SVIP, Small VCP/p97-interacting protein, Homo sapiens

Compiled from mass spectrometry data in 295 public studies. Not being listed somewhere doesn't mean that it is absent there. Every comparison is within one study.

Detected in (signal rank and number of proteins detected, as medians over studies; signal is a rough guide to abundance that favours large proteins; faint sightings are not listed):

substantia nigra — rank 400 of 4800 (3 studies, 120 to 460)
blood — rank 340 of 3400 (1 study)
brainstem — rank 380 of 4000 (1 study)
infected red blood cells (Plasmodium falciparum with Homo sapiens) — rank 270 of 1900 (1 study)
trigeminal ganglion — rank 300 of 2300 (1 study)
temporal cortex — rank 530 of 4800 (2 studies, 460 to 600)
red blood cells — rank 310 of 740 (2 studies, 150 to 480)
white matter — rank 650 of 3100 (4 studies, 320 to 1400)
SK-MEL-2 cells — rank 1100 of 6600 (1 study)
temporal lobe — rank 960 of 3800 (1 study)
parietal cortex — rank 960 of 3700 (1 study)
sural nerve — rank 500 of 920 (1 study)
perirhinal cortex — rank 1200 of 4900 (1 study)
frontal cortex — rank 1200 of 4100 (3 studies, 630 to 1700)
sensorimotor cortex — rank 1000 of 3200 (1 study)
middle temporal gyrus — rank 1100 of 3200 (1 study)
cerebral cortex — rank 1400 of 5500 (5 studies, 830 to 2600)
CHME3 cells — rank 1200 of 3800 (1 study)
hippocampus — rank 1300 of 4100 (4 studies, 820 to 3000)
EA.hy926 cells — rank 1900 of 7900 (2 studies, 1600 to 2200)
prefrontal cortex — rank 1600 of 5000 (2 studies, 760 to 2400)
semen — rank 950 of 1800 (1 study)
LNCaP AI cells — rank 1900 of 6700 (1 study)
dorsolateral prefrontal cortex — rank 1200 of 2800 (1 study)
CaOV3 cells — rank 1700 of 5000 (1 study)
MM.1S cells — rank 1900 of 6100 (6 studies, 1000 to 5300)
OMM2.3 cells — rank 1400 of 3300 (1 study)
occipital cortex — rank 1500 of 3800 (1 study)
induced neurons — rank 1900 of 6100 (3 studies, 1800 to 4500)
OMM2.5 cells — rank 1500 of 3400 (1 study)
Kasumi-1 cells — rank 1800 of 4500 (1 study)
brain — rank 1800 of 4700 (5 studies, 460 to 2600)
blood neutrophils — rank 1800 of 4000 (7 studies, 1000 to 2700)
sperm — rank 1900 of 4500 (6 studies, 390 to 2400)
neutrophils — rank 1600 of 3200 (3 studies, 730 to 1800)
Flp-In T-REx 293 cells — rank 2600 of 8300 (1 study)
cerebellum — rank 1800 of 3800 (3 studies, 1100 to 2000)
RMG-1 cells — rank 1500 of 2500 (1 study)
DAOY cells — rank 2500 of 7000 (1 study)
germinal vesicle oocytes — rank 2400 of 6000 (1 study)
spleen — rank 1800 of 3200 (1 study)
Huh7 cells — rank 2800 of 8200 (5 studies, 2100 to 5000)
SW1463 cells — rank 2900 of 8600 (1 study)
motor cortex — rank 1800 of 3000 (1 study)
low-density neutrophils — rank 1900 of 3200 (1 study)
premotor cortex — rank 2000 of 3700 (1 study)
HT-29 cells — rank 3000 of 8300 (4 studies, 2400 to 5100)
platelets — rank 1900 of 3100 (1 study)
HFE145 cells — rank 1600 of 2400 (1 study)
coronary artery endothelial cells — rank 2400 of 4800 (2 studies, 2100 to 2700)
U2OS cells — rank 3100 of 8100 (4 studies, 2200 to 4200)
high-grade glioma — rank 2300 of 4600 (1 study)
cardiac endothelial cells — rank 3300 of 8400 (1 study)
DLD-1 cells — rank 3400 of 8900 (3 studies, 3200 to 3900)
adipose tissue mast cells — rank 2000 of 3000 (1 study)
ES-2 cells — rank 2500 of 4800 (1 study)
iPSC-derived midbrain dopaminergic neurons — rank 3000 of 6800 (2 studies, 2000 to 4000)
COR-L24 cells — rank 3400 of 8500 (1 study)
iPSC-derived dopaminergic neurons — rank 3400 of 8800 (1 study)
kidney — rank 3000 of 6400 (1 study)
MDA-MB-231 cells — rank 3600 of 9300 (5 studies, 2800 to 6300)
brain microvascular endothelial cells — rank 2600 of 4900 (3 studies, 1600 to 3100)
Ishikawa cells — rank 3100 of 6800 (1 study)
skin mast cells — rank 2000 of 2900 (1 study)
T47D cells — rank 2900 of 5900 (1 study)
U-87 MG cells — rank 2900 of 5700 (2 studies, 1900 to 3900)
JHOC-5 cells — rank 3200 of 6900 (2 studies, 3000 to 3400)
OPM-2 cells — rank 3500 of 8100 (1 study)
HEK293A cells — rank 2600 of 4400 (1 study)
prostate cancer cells — rank 3900 of 9600 (1 study)
SK-OV-3 cells — rank 2800 of 4900 (1 study)
MOLT-4 cells — rank 3100 of 6100 (1 study)
blood outgrowth endothelial cells — rank 3700 of 8300 (1 study)
LP-1 cells — rank 3700 of 8100 (1 study)
lung endothelial cells — rank 3800 of 8500 (1 study)
CD4+ T cells — rank 3600 of 7700 (2 studies, 3000 to 4300)
BeWo b30 cells — rank 2600 of 4000 (1 study)
temporal artery — rank 2700 of 4200 (1 study)
pancreatic islets — rank 3400 of 6900 (1 study)
QBI-293 cells — rank 3500 of 7000 (1 study)
NIH:OVCAR-3 cells — rank 2900 of 4900 (1 study)
T cells — rank 2600 of 3700 (1 study)
kidney tubules — rank 3000 of 5000 (1 study)
kidney endothelial cells — rank 3900 of 8500 (1 study)
interventricular septum — rank 3100 of 5400 (1 study)
glioblastoma — rank 3400 of 6400 (3 studies, 980 to 4900)
KG-1a cells — rank 3300 of 6000 (1 study)
K562 cells — rank 3600 of 6900 (8 studies, middle half 3100 to 4000)
iPSC-derived neurons — rank 3500 of 6600 (1 study)
2-cell embryo — rank 3400 of 6100 (1 study)
SK-MEL-147 cells — rank 3800 of 8000 (1 study)
LPS141 cells — rank 3500 of 6600 (1 study)
WaGa cells (Homo sapiens with Merkel cell polyomavirus) — rank 2700 of 4000 (1 study)
melanoma cells — rank 3800 of 7400 (1 study)
PC-3 cells — rank 3500 of 6400 (3 studies, 2700 to 4700)
proximal tubular epithelial cells — rank 3500 of 6400 (1 study)
HEK293 cells — rank 3800 of 7300 (6 studies, 2500 to 4700)
Merkel cell carcinoma xenograft tumor (Homo sapiens with Mus musculus) — rank 4600 of 11000 (1 study)
endothelial colony forming cells — rank 4100 of 8300 (1 study)
brain endothelial cells — rank 4100 of 8500 (1 study)
VL-17A cells — rank 3500 of 6100 (1 study)
LNCaP cells — rank 4300 of 8800 (1 study)
SW480 cells — rank 4100 of 8200 (4 studies, 2500 to 5300)
A375 cells — rank 4000 of 7400 (2 studies, 3800 to 4100)
aortic endothelial cells — rank 4300 of 8600 (1 study)
HUVEC — rank 4400 of 8900 (2 studies, 3800 to 4900)
TT cells — rank 4200 of 8100 (1 study)
RPE-1 cells — rank 3100 of 4600 (1 study)
MCF-7 cells — rank 4100 of 7600 (6 studies, 2600 to 5000)
T-REx-293 cells — rank 4500 of 8900 (1 study)
entorhinal cortex — rank 3300 of 4800 (1 study)
RKO cells — rank 4000 of 7000 (1 study)
liver endothelial cells — rank 4400 of 8400 (1 study)
SU.86.86 cells — rank 4300 of 7900 (1 study)
kidney cortex — rank 3800 of 6200 (1 study)
Jurkat cells — rank 4100 of 7200 (6 studies, 2400 to 4500)
lung adenocarcinoma cells — rank 4100 of 7100 (2 studies, 3800 to 4400)
EGI-1 cells — rank 3700 of 5800 (1 study)
SD-1 cells — rank 3700 of 5700 (1 study)
HAP1 cells — rank 4300 of 7600 (5 studies, 3500 to 5700)
PEO1 cells — rank 3900 of 6300 (1 study)
HepG2 cells — rank 4500 of 8200 (8 studies, middle half 3100 to 4800)
dermal microvascular endothelial cells — rank 4100 of 6700 (2 studies, 3400 to 4800)
NCI-H660 cells — rank 4900 of 9500 (1 study)
KM12 cells — rank 4100 of 6700 (1 study)
peripheral blood leukemia cells — rank 3800 of 5500 (1 study)
bone marrow plasma cells — rank 3900 of 5900 (1 study)
UT-7 cells — rank 3900 of 5900 (1 study)
JJN-3 cells — rank 4700 of 8400 (1 study)
MEG-01 cells — rank 4400 of 7300 (2 studies, 4200 to 4700)
MV4-11 cells — rank 4500 of 7400 (1 study)
SNU-423 cells — rank 4200 of 6600 (1 study)
soleus muscle — rank 4000 of 5800 (1 study)
leukemic stem/progenitor cells — rank 4600 of 7800 (1 study)
SK-N-BE(2) cells — rank 4600 of 7600 (1 study)
OVCAR-8 cells — rank 4100 of 6000 (1 study)
LX-2 cells — rank 4500 of 7300 (2 studies, 4400 to 4700)
Hep3B2.1-7 cells — rank 4300 of 6600 (1 study)
pancreatic neuroendocrine neoplasm — rank 4400 of 7000 (1 study)
SW620 cells — rank 4700 of 7900 (1 study)
osteosarcoma cells — rank 4500 of 7100 (1 study)
HEK293T cells — rank 4500 of 7200 (7 studies, 2800 to 4900)
MFM223 and MDA-MB-231 cells — rank 4500 of 6900 (1 study)
A549 cells — rank 5100 of 8700 (4 studies, 4400 to 5500)
mobilized peripheral blood CD34+ cells — rank 5000 of 8300 (1 study)
tumor — rank 4300 of 6200 (1 study)
placenta barrier model — rank 4700 of 7200 (1 study)
SEM cells — rank 5000 of 8100 (1 study)
NCI-H1975 cells — rank 5000 of 7900 (1 study)
lung — rank 5100 of 8300 (2 studies, 3000 to 7200)
Calu-3 cells (Homo sapiens with Severe acute respiratory syndrome coronavirus 2) — rank 4800 of 7400 (1 study)
embryoid bodies — rank 5300 of 9000 (1 study)
skin organoid epidermis — rank 4700 of 7100 (1 study)
HT-1080 cells — rank 5200 of 8500 (2 studies, 4500 to 5900)
T-ALL cells — rank 4900 of 7500 (1 study)
HCT116 cells — rank 4900 of 7600 (6 studies, 4000 to 7100)
SW1990 cells — rank 4700 of 7000 (1 study)
Huh7 cells (Homo sapiens with Severe acute respiratory syndrome coronavirus 2) — rank 5000 of 7600 (1 study)
embryonic stem cells — rank 5500 of 9000 (1 study)
LS1034 cells — rank 5200 of 7900 (1 study)
Flp-In 293 cells — rank 5100 of 7700 (1 study)
foreskin fibroblasts — rank 5500 of 9000 (1 study)
MCF7 and T47D cells — rank 5100 of 7400 (1 study)
PSN1 cells — rank 5600 of 8900 (1 study)
293T cells — rank 5100 of 7600 (1 study)
SH-SY5Y cells — rank 5800 of 9500 (2 studies, 5000 to 6600)
ovarian tumor — rank 5600 of 8900 (1 study)
293T cells (Homo sapiens with Severe acute respiratory syndrome coronavirus 2) — rank 5200 of 7600 (1 study)
iPSC-derived retinal pigment epithelium — rank 5200 of 7600 (1 study)
SNU-C5 cells — rank 5300 of 8000 (1 study)
iPSC-derived neural cells — rank 5500 of 8300 (1 study)
SNU-C5 cells (Homo sapiens with Escherichia coli) — rank 5700 of 9100 (1 study)
MD55A3 cells — rank 5300 of 7700 (1 study)
SK-MEL-28 cells — rank 6500 of 11000 (1 study)
mammary xenograft tumor (Homo sapiens with Mus musculus) — rank 5700 of 8100 (1 study)
ARPE-19 cells — rank 5700 of 8300 (1 study)
KYSE-270 cells — rank 5800 of 8300 (1 study)
lymphoma cell lines — rank 6100 of 9100 (1 study)
LS180 cells — rank 7100 of 11000 (1 study)
MDA-MB-468 cells — rank 7500 of 11000 (1 study)

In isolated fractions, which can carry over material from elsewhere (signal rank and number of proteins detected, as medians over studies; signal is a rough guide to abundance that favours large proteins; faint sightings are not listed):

A549 cells, late endosomes (Homo sapiens with Influenza A virus) — rank 400 of 7200 (1 study)
Kelly cells, plasma membrane — rank 300 of 3400 (1 study)
A549 cells, early endosomes (Homo sapiens with Influenza A virus) — rank 490 of 7400 (1 study)
K562 cells, SMA-resistant membranes — rank 160 of 710 (1 study)
Jurkat cells, SMA-resistant membranes — rank 230 of 1500 (1 study)
OMM2.5 cells, extracellular vesicles — rank 240 of 1600 (1 study)
brain white matter, myelin — rank 400 of 4600 (1 study)
red blood cells, membranes — rank 200 of 1100 (1 study)
K562 cells, mitochondria insoluble fraction — rank 320 of 2700 (1 study)
SK-N-BE(2)-C cells, plasma membrane — rank 460 of 4900 (1 study)
NGP cells, plasma membrane — rank 630 of 5500 (1 study)
NB-EBC1 cells, plasma membrane — rank 640 of 5000 (1 study)
substantia nigra, neuromelanin granules — rank 390 of 1800 (1 study)
C91/PL cells, virions (Homo sapiens with Human T-lymphotropic virus 1) — rank 430 of 2100 (1 study)
SH-SY5Y cells, plasma membrane — rank 680 of 4600 (1 study)
KG-1a cells, SMA-resistant membranes — rank 530 of 2700 (1 study)
seminal plasma, extracellular vesicles — rank 520 of 2200 (1 study)
hippocampus, RIPA buffer extract — rank 750 of 4200 (1 study)
urine, extracellular vesicles — rank 560 of 2200 (2 studies, 420 to 710)
IMR-5 cells, plasma membrane — rank 820 of 4500 (1 study)
ARPE-19 cells, early endosomes — rank 620 of 2600 (1 study)
neuroblastoma xenograft, plasma membrane — rank 890 of 4300 (1 study)
NBL-S cells, plasma membrane — rank 960 of 4800 (1 study)
K562 cells, mitochondria soluble fraction — rank 640 of 2200 (1 study)
ARPE-19 cells, late endosomes — rank 700 of 2400 (1 study)
NLF cells, plasma membrane — rank 980 of 4300 (1 study)
MDA-MB-231 cells, membranes — rank 980 of 4300 (1 study)
U2OS cells, mitochondrial membranes — rank 920 of 3600 (1 study)
SK-N-AS cells, plasma membrane — rank 1200 of 4400 (1 study)
HEK293 cells, mitochondria — rank 1500 of 7000 (2 studies, 1400 to 1700)
HEK293T cells, extracellular vesicles — rank 1200 of 4200 (1 study)
hippocampus, lysis buffer extract — rank 1200 of 4300 (1 study)
spinal cord, synaptoneurosomes — rank 1600 of 5500 (1 study)
LAPC-4 cells, extracellular vesicles — rank 1600 of 5600 (1 study)
angular gyrus, sarkosyl-insoluble fraction — rank 2200 of 7500 (1 study)

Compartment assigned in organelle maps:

plasma membrane — U2OS cells, NCI-H322 cells, U251 cells, HEK293 cells, THP-1 cells, iNeurons, A549 cells

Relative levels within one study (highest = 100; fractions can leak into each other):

endometrium cancer cell lines 100, thyroid cancer cells 94, liver cancer cell lines 85, skin cancer cell lines 84, down to upper aerodigestive tract cancer cell lines 26
HCC1187 cells 100, LCC2 cells 80, MCF7 cells 74, HCC1937 cells 66, down to HCC1569 cells 31
T47D cells 100, HCC1143 cells 79, SUM149PT cells 78, HCC38 cells 74, down to MDA-MB-157 cells 39
HT-29 cells 100, RKO cells 56, induced pluripotent stem cells 22
SK-MEL-1 cells 100, SK-MEL-3 cells 71, SH-4 cells 54, G-361 cells 44, down to A375 cells 7
COG-LL-394h cells 100, COG-LL-355h cells 85, SUP-B15 cells 81, P12-ICHIKAWA cells 77, down to 380 cells 27
COR-L24 cells 100, TT cells 74, SU.86.86 cells 64, KYSE-270 cells 20
SK-N-AS cells 100, Jurkat cells 65, HEK293T cells 37
Hep3B cells 100, Huh7 cells 98, PLC/PRF/5 cells 47, PH5CH hepatocytes 33, down to HuH-6 cells 26
K562 cells 100, SK-MEL-2 cells 85, SK-MEL-147 cells 77, LPS141 cells 75, down to NCI-H2030 cells 33
Hep3B cells 100, Huh7 cells 98, PLC/PRF/5 cells 47, PH5CH-LTm cells 45, down to Huh-6 cells 26
CaOV3 cells 100, ES-2 cells 45, NIH:OVCAR-3 cells 43, SK-OV-3 cells 43, down to OVSAHO cells 27
fractions of MDA-MB-231 cells: small extracellular vesicles 100, blebbisomes 52, large extracellular vesicles 44, motile vesicles 37

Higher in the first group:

BRAF-inhibitor-resistant human A375R melanoma cells selected with PLX4032 vs human A375 melanoma cells; BRAF-inhibitor-resistant A375R vs parental A375, both DMSO-treated: 2.5× (n=4)
extracellular vesicles isolated from human amniotic fluid; term vs second trimester gestation: 2.4× (n=6)
large extracellular vesicles isolated from blood plasma of healthy adults; 7 days storage vs immediate processing, citrate tube: 58× (n=3)
human neural stem cells differentiated in culture for 14 days vs human neural stem cells in culture; 14 days of differentiation (PBS) vs undifferentiated: 3.1× (n=3)
embryoid bodies differentiated from human hi12 iPSCs vs human hi12 induced pluripotent stem cells; embryoid bodies vs iPSCs: 1.5× (n=3)
FACS-sorted erythroid cells from in vitro differentiation of human CD34+ hematopoietic stem and progenitor cells; orthochromatic stage vs polychromatophilic stage: 1.7× (n=4)
human HCT-116 colon cancer cells; CB039 (24 h) vs DMSO: 1.9× (n=4)
human HEK293T cells; MG132 vs DMSO in cysteine-free medium: 1.7× (n=4)
CD34-positive hematopoietic stem cells from mobilized peripheral blood of healthy donors, expanded in vitro; 14 days on 3D PDMS scaffolds vs day 0: 1.6× (n=4)
human hiPSC-derived Ngn2-induced neurons vs human hiPSCs; Ngn2-induced neurons (18 days) vs hiPSCs: 2.7× (n=2)
human KOLF2.1J iPSCs differentiated into neurons in culture; day 7 of neuronal differentiation vs undifferentiated iPSCs: quantified only in day 7 (n=5)
human KOLF2.1J iPSCs differentiated into neurons in culture; day 10 of neuronal differentiation vs undifferentiated iPSCs: quantified only in day 10 (n=5)
human KOLF2.1J iPSCs differentiated into neurons in culture; day 14 of neuronal differentiation vs undifferentiated iPSCs: quantified only in day 14 (n=5)
human KOLF2.1J iPSCs differentiated into neurons in culture; day 21 of neuronal differentiation vs undifferentiated iPSCs: quantified only in day 21 (n=5)
human KOLF2.1J iPSCs differentiated into neurons in culture; day 28 of neuronal differentiation vs undifferentiated iPSCs: quantified only in day 28 (n=5)
human NGN3-inducible iPSC-derived neurons (NGN3m line) differentiated in culture; day 5 vs day 3 of doxycycline-induced NGN3 differentiation: quantified only in Day 5 (n=3)
human Ff-I01 iPSCs differentiated into hepatocyte-like cells in 2D culture; day 9 of differentiation vs day 0 iPSCs: 1.6× (n=3)
human Ff-I01 iPSCs differentiated into hepatocyte-like cells in 2D culture; day 11 of differentiation vs day 0 iPSCs: 1.5× (n=3)
human Ff-I01 iPSCs differentiated into hepatocyte-like cells in 2D culture; day 13 of differentiation vs day 0 iPSCs: 1.6× (n=3)
human Ff-I01 iPSCs differentiated into hepatocyte-like cells in 2D culture; day 17 of differentiation vs day 0 iPSCs: 2.2× (n=2)
human Ff-I01 iPSCs differentiated into hepatocyte-like cells in 2D culture; day 21 of differentiation vs day 0 iPSCs: 2.1× (n=3)
lysosomes isolated by Lyso-IP from human K562 CRISPRi cells (total lysosomal extract); MYLIP knockdown vs non-targeting control: 1.5× (n=3)
human LUHMES cells differentiated towards neurons in culture; day 15 of differentiation vs day 0, wild type: quantified only in WT day 15 (n=3)
mitochondria isolated from human MCF-7 cells; ruxolitinib vs untreated, both in hypoxia (1% O2): 4.9×
human MCF7 breast cancer cells; STARD7 shRNA knockdown vs control shRNA: 1.8× (n=3)
human MCF7 breast cancer cells; long-term estrogen-deprived (LTED) vs parental, both serum-starved and unstimulated: 1.8× (n=3)
human MCF7 breast cancer cells; tamoxifen-resistant (TAMR) vs parental, both serum-starved and unstimulated: 1.7× (n=3)
human MCF7 breast cancer cells; long-term estrogen-deprived (LTED) cells in their own estrogen-free medium vs parental cells in normal medium: 2.4× (n=3)
human MCF7 breast cancer cells; tamoxifen-resistant (TAMR) cells with 4-hydroxytamoxifen vs parental cells in normal medium: 1.9× (n=3)
human MCF7 breast cancer cells; long-term estrogen deprivation vs parental regular medium: 1.7× (n=3)
human MDA-MB-231 triple-negative breast cancer cells; radioresistant vs parental (radiosensitive): 2× (n=3)
human PANC-1 pancreatic cancer cells; RMC-7977 (168 h) vs DMSO: 1.9× (n=3)
human PaTu-8988T pancreatic cancer cells; 5 uM brequinar (24 h) vs DMSO: 1.4× (n=3)
human PC3 prostate cancer cells vs human RWPE-1 benign prostate epithelial cells; PC3 prostate cancer cells vs benign RWPE-1 cells, both in MEM: quantified only in PC3 (n=3)
in vitro differentiated human SGBS adipocytes; 10 µM TBBPA vs DMSO (8 days): 2.5× (n=4)
human SH-SY5Y neuroblastoma cells; differentiated vs undifferentiated, wild type: 1.7× (n=3)
human SKOV3-IP1 ovarian cancer cells; 500 nM decitabine vs untreated: 1.9× (n=3)
human SU-DHL-6 diffuse large B cell lymphoma cells; EZH2 inhibitor vs DMSO: 3.2× (n=4)
human SU-DHL-6 diffuse large B cell lymphoma cells; DOT1L inhibitor plus EZH2 inhibitor vs DMSO: 2.2× (n=4)
human naive pluripotent stem cells differentiated in 2D culture toward trophectoderm; 2% DMSO vs N2B27 medium without DMSO: 2.7×

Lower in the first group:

human A549 cells; influenza A virus infection (18 h) vs mock: 1.8× (n=3)
adrenal gland tissue from children; adrenocortical tumour vs normal adrenal tissue: 1.9× (n=32)
human HEK293 cells; COX6B1 knockout vs wild type: 1.7× (n=3)
human HEK293T cells; MARCHF6 knockout vs non-targeting control: 1.8× (n=3)
NP-40-soluble fraction of human IMR90 lung fibroblasts; replicative senescent vs proliferative, both ATP-supplemented: 1.9× (n=4)
human KM-12 colorectal cancer cells; 100 nM CG-428 (2 h) vs DMSO: 1.7× (n=3)
lung tissue of non-small cell lung cancer patients; lung tumor vs normal tumor-adjacent tissue: 1.8× (n=25)
human LX-2 hepatic stellate cell line lysates; TGF-β1 vs untreated: 1.7× (n=6)
mitochondria isolated from human MCF-7 cells; hypoxia (1% O2) vs normoxia: 4.7×
human induced pluripotent stem cell-derived retinal pigment epithelium monolayers; 48 h after enzymatic dissociation vs undissociated monolayer: 1.5× (n=3)
laser-microdissected grey matter of temporal cortex from human post-mortem brain; semantic dementia vs non-demented controls: 1.7× (n=22)
human U2OS osteosarcoma cells; Nutlin-3a (24 h) vs DMSO, in parental cells: 1.6× (n=10)
laser-microdissected formalin-fixed post-mortem human brain tissue; MS chronic inactive lesion vs control white matter: 3.7× (n=3)
laser-microdissected formalin-fixed post-mortem human brain tissue; MS chronic inactive lesion vs MS periplaque white matter: 4.3× (n=3)

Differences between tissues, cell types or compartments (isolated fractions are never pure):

extracellular vesicles isolated by density gradient from postmortem brain tissue of individuals with Alzheimer's disease; density fraction 4 (endo-lysosomal-enriched EVs) vs fraction 1 (plasma membrane-enriched EVs): 2.2× lower (n=8)
extracellular vesicles isolated by density gradient from postmortem brain tissue of individuals with Alzheimer's disease; density fraction 7 (mitochondria-enriched EVs) vs fraction 4 (endo-lysosomal-enriched EVs): 1.9× lower (n=8)
Homo sapiens CD4+ T cells; membrane/organelle fraction vs cytosol, resting cells: 2.4× higher (n=3)
Homo sapiens; immortalized HCMEC/D3 cells vs primary HBMVEC: 2.9× lower (n=3)
Homo sapiens; HT-29 cells vs iPSCs: 4.6× higher (n=3)
extracellular vesicles from conditioned medium of human Jurkat cells; 30,000 g pellet vs 10,000 g pellet: 1.7× higher (n=3)
extracellular vesicles from conditioned medium of human Jurkat cells; 100,000 g pellet vs 10,000 g pellet: 2.3× higher (n=3)
Homo sapiens; KURAMOCHI vs NIHOVCAR3 cells: quantified only in NIHOVCAR3 (n=6)
Homo sapiens; KURAMOCHI vs CAOV3 cells: quantified only in CAOV3 (n=6)
extracellular vesicles from human MDA-MB-231 breast cancer cells; MoVes vs small EVs: 2.6× lower (n=3)
Homo sapiens; islets vs exocrine tissue, non-pregnant: 2.1× higher (n=6)
laser-microdissected formalin-fixed post-mortem human brain tissue; white matter vs cortex in control brain: 1.6× higher (n=3)

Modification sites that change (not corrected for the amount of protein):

S46 phosphorylation (Q8NHG7): human cardiac myocytes (HCM) in culture; 10% serum (10 min) vs untreated: 1.7× lower (n=4)
S46 phosphorylation (Q8NHG7): human RPE-1 retinal pigment epithelial cells; DYRK1A(WT)-SFB overexpression vs parental: 1.6× lower (n=4)
S46 phosphorylation (Q8NHG7): human RPE-1 retinal pigment epithelial cells; kinase-dead DYRK1A(K188R)-SFB vs wild-type DYRK1A-SFB overexpression: 1.5× higher (n=4)